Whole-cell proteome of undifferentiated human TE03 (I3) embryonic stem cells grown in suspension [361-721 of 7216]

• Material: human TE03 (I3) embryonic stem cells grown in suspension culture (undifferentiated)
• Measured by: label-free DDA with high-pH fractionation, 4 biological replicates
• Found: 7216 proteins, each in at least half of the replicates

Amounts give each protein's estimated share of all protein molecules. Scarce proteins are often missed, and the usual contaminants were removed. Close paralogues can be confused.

rank,gene,amount (%)
361,PSMD11,0.056
362,ELOC,0.056
363,S100A13,0.056
364,RHOA,0.056
365,MYL6B,0.055
366,NARS1,0.055
367,ACOT13,0.055
368,NUDC,0.055
369,PSMC2,0.055
370,CACYBP,0.055
371,YBX1,0.055
372,APEX1,0.054
373,NAP1L4,0.054
374,QPRT,0.054
375,FLNB,0.054
376,FAU,0.054
377,EIF4A3,0.054
378,PGLS,0.054
379,TPT1,0.054
380,CISD2,0.054
381,PSMB4,0.053
382,ELAVL1,0.053
383,GNB1,0.053
384,PEDS1-UBE2V1,0.053
385,SMS,0.052
386,KHSRP,0.052
387,RPS10/RPS10P5,0.052
388,TMA7,0.052
389,RBBP4,0.052
390,RUVBL2,0.052
391,APRT,0.051
392,UBE2I,0.051
393,SRSF7,0.051
394,PLS3,0.051
395,SPCS1,0.051
396,CBX5,0.051
397,CAND1,0.051
398,MT2A/MT1M,0.051
399,CDK1,0.051
400,PHF5A,0.051
401,ADSS2,0.051
402,LSM6,0.05
403,UFM1,0.05
404,SNRPA1,0.05
405,H1-3,0.05
406,UBE2L3,0.05
407,TPM4,0.05
408,GSTO1,0.05
409,OAT,0.049
410,PSMC1,0.049
411,HSPA1B/HSPA1A,0.049
412,PSMC3,0.049
413,SEPTIN2,0.049
414,TSTD1,0.049
415,AK2,0.048
416,SNRPF,0.048
417,YWHAB,0.048
418,VCL,0.048
419,RPL28,0.048
420,PSMD13,0.048
421,ANP32E,0.048
422,VTA1,0.048
423,DSTN,0.048
424,RPL15,0.048
425,LSM2,0.048
426,TAGLN,0.048
427,EIF4H,0.048
428,AIMP1,0.048
429,CLTA,0.047
430,SSB,0.047
431,CNPY2,0.047
432,AKR1A1,0.047
433,SKP1,0.047
434,GOT1,0.047
435,ACO2,0.047
436,LRPPRC,0.047
437,FASN,0.047
438,ATOX1,0.046
439,STRAP,0.046
440,ACAA2,0.046
441,YWHAH,0.046
442,ATP2A2,0.046
443,RTCB,0.046
444,BOLA2,0.046
445,PSMA1,0.046
446,TOMM22,0.046
447,ANP32B,0.046
448,DDX5,0.046
449,PSMB3,0.045
450,NDUFAB1,0.045
451,MYH9,0.045
452,TARS1,0.045
453,SRSF9,0.045
454,MAT2A,0.045
455,ATP5PD,0.045
456,UBE2M,0.045
457,RBMX,0.044
458,PPA1,0.044
459,SLIRP,0.044
460,HK1,0.044
461,RPS23,0.044
462,LTA4H,0.044
463,RPN1,0.044
464,MCM3,0.044
465,LRRC59,0.044
466,MAGOHB,0.043
467,FKBP3,0.043
468,DEK,0.043
469,SARS1,0.043
470,DPPA4,0.043
471,CRABP2,0.043
472,PRPF19,0.043
473,RPN2,0.043
474,SH3BGRL,0.043
475,HSD17B10,0.042
476,RAD23B,0.042
477,CALU,0.042
478,MT-ATP8,0.042
479,IQGAP1,0.042
480,RAB6A,0.042
481,CYB5R3,0.042
482,CAPG,0.041
483,ETFA,0.041
484,EIF3K,0.041
485,ESD,0.041
486,CTSC,0.041
487,LYPLA1,0.041
488,TOMM40,0.041
489,UBQLN1,0.041
490,PSMC5,0.041
491,ALDH9A1,0.041
492,NUDT5,0.041
493,AARS1,0.041
494,API5,0.041
495,HNRNPH3,0.041
496,COPZ1,0.04
497,FUBP1,0.04
498,ATP1B3,0.04
499,ETFB,0.04
500,COX6C,0.04
501,JPT2,0.04
502,DDX3X/DDX3Y,0.04
503,DUT,0.04
504,RPL37A,0.04
505,U2AF2,0.04
506,PDLIM1,0.04
507,LSM8,0.04
508,PSME1,0.04
509,SRP14,0.04
510,PABPN1,0.04
511,PLIN3,0.039
512,OTUB1,0.039
513,HYOU1,0.039
514,GANAB,0.039
515,MACROH2A1,0.039
516,EEF1E1,0.039
517,GMFB,0.039
518,PDCD5,0.038
519,ACP1,0.038
520,PFN2,0.038
521,TXNL1,0.038
522,YARS1,0.038
523,ARL6IP5,0.038
524,MT-ATP6,0.038
525,EDF1,0.038
526,RAB2A,0.038
527,GNPDA1,0.038
528,IPO5,0.038
529,MAL2,0.038
530,PSMC4,0.038
531,CAPZA2,0.037
532,LASP1,0.037
533,DARS1,0.037
534,DHX15,0.037
535,LYPLA2,0.037
536,PFDN6,0.037
537,UQCRC1,0.037
538,PPP2R1A,0.037
539,PSIP1,0.037
540,PFDN1,0.037
541,MANF,0.036
542,DLST,0.036
543,PSMC6,0.036
544,WDR1,0.036
545,FH,0.036
546,PDHA1,0.036
547,PFDN2,0.036
548,IFITM3/IFITM1,0.036
549,CNN2,0.036
550,EIF2S1,0.036
551,SEC61G,0.036
552,HSPH1,0.036
553,NPM3,0.036
554,ERLIN2,0.035
555,TOMM6,0.035
556,CUTA,0.035
557,DPY30,0.035
558,SNRPA,0.035
559,SEPHS1,0.035
560,DDX1,0.035
561,DYNLRB1,0.035
562,PYCR1,0.035
563,PSMD2,0.035
564,DYNLL2,0.035
565,EIF1AX/EIF1AY,0.035
566,BUB3,0.035
567,ACTR3,0.034
568,NOP56,0.034
569,SRSF6,0.034
570,CNN3,0.034
571,PRKDC,0.034
572,AASS,0.034
573,PPP1CA,0.034
574,H1-10,0.034
575,EIF3F,0.034
576,LARS1,0.034
577,SNRNP70,0.034
578,MCM5,0.034
579,DDX21,0.034
580,ALDH3A2,0.034
581,RSL1D1,0.034
582,ACTN1,0.034
583,UBE2K,0.033
584,RHOG,0.033
585,UQCRC2,0.033
586,PDAP1,0.033
587,RALY,0.033
588,LRRC47,0.033
589,HNRNPDL,0.033
590,HDGF,0.033
591,GLUD1/GLUD2,0.033
592,GNAI2,0.033
593,SLC25A6,0.033
594,ATP5F1EP2/ATP5F1E,0.033
595,PSMB6,0.033
596,PSMD1,0.033
597,NDUFA2,0.032
598,PSME3,0.032
599,ENO2,0.032
600,BTF3L4,0.032
601,SAR1A,0.032
602,MICOS10,0.032
603,PSPC1,0.032
604,AHSA1,0.032
605,ATP5PF,0.031
606,PDHB,0.031
607,PGM1,0.031
608,PLIN2,0.031
609,KRT19,0.031
610,RPL36A,0.031
611,MIX23,0.031
612,SND1,0.031
613,CDC37,0.03
614,CPSF6,0.03
615,VAPA,0.03
616,PUF60,0.03
617,SSRP1,0.03
618,PSMD3,0.03
619,HPRT1,0.03
620,SEC61A1,0.03
621,NIPSNAP1,0.03
622,SUGT1,0.03
623,IMMT,0.03
624,ETF1,0.03
625,UTF1,0.03
626,TPD52,0.03
627,RTRAF,0.03
628,H2AZ2/H2AZ1,0.03
629,MARCKSL1,0.03
630,GTF2I,0.029
631,CSNK2B,0.029
632,RBX1,0.029
633,RAB1B/RAB1C,0.029
634,GART,0.029
635,EIF2S2,0.029
636,TXNDC5,0.029
637,HNRNPR,0.029
638,PSMD6,0.029
639,EIF3I,0.029
640,PSMD7,0.029
641,CTTN,0.029
642,NPC2,0.029
643,NOP10,0.029
644,DNAJA2,0.029
645,NPEPPS,0.029
646,C1QBP,0.029
647,CSNK2A1/CSNK2A3,0.029
648,ACAT2,0.029
649,NDUFA5,0.029
650,RARS1,0.029
651,TMBIM6,0.029
652,CKAP4,0.029
653,PSMD14,0.029
654,RCN1,0.028
655,NDUFB1,0.028
656,RPL39P5/RPL39,0.028
657,SRI,0.028
658,RANGAP1,0.028
659,ISYNA1,0.028
660,FBL,0.028
661,CHORDC1,0.028
662,BCAT1,0.028
663,TSN,0.028
664,EIF3J,0.027
665,TMEM33,0.027
666,EPRS1,0.027
667,DBN1,0.027
668,MCM2,0.027
669,EIF3B,0.027
670,B4DLN1,0.027
671,RAB5C,0.027
672,SURF4,0.027
673,IARS1,0.027
674,NAA50,0.027
675,TXNDC17,0.027
676,RBM14,0.027
677,PDCD6IP,0.027
678,GGCT,0.027
679,APMAP,0.027
680,PSMB5,0.027
681,EIF3M,0.027
682,CTNNB1,0.027
683,PSMD10,0.027
684,ARPC2,0.026
685,MCM4,0.026
686,TPD52L2,0.026
687,SAE1,0.026
688,RBP1,0.026
689,PAFAH1B2,0.026
690,PPT1,0.026
691,MAN2C1,0.026
692,PODXL,0.026
693,NDUFS3,0.026
694,UQCRB,0.026
695,SELENOH,0.026
696,USO1,0.026
697,TIMM9,0.026
698,GSR,0.026
699,EIF3G,0.026
700,MCM7,0.026
701,APOE,0.026
702,COX7C,0.026
703,SAMHD1,0.026
704,FBXO2,0.026
705,EIF3L,0.026
706,RPA2,0.026
707,ALDH2,0.026
708,MRPL11,0.026
709,DAZAP1,0.026
710,GARS1,0.026
711,CISD1,0.026
712,CTNNA1,0.025
713,DCXR,0.025
714,CBX3,0.025
715,ZNF207,0.025
716,STK26,0.025
717,CHMP5,0.025
718,MLEC,0.025
719,RAB18,0.025
720,TMED10,0.025
721,ACTR2,0.025